Pseudomonas aeruginosa mexT (Transcriptional regulator MexT)

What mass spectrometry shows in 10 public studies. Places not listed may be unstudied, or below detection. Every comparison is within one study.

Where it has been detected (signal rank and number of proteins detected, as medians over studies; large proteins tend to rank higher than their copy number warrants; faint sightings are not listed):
  cultured cells (Pseudomonas aeruginosa with Pseudomonas phage WCHPA-P1) | #860 of 3400 (1 study)
  cultured cells | #1800 of 3500 (8 studies, middle half 1600 to 2000)
  cultured cells (Pseudomonas aeruginosa with Pseudomonas phage phiKZ) | #2200 of 3300 (1 study)

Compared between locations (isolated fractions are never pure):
  Pseudomonas aeruginosa UCBPP-PA14 cells grown in minimal medium; polyphosphate granule-enriched pellet vs whole cell lysate: quantified only in Granule pellet (n=2)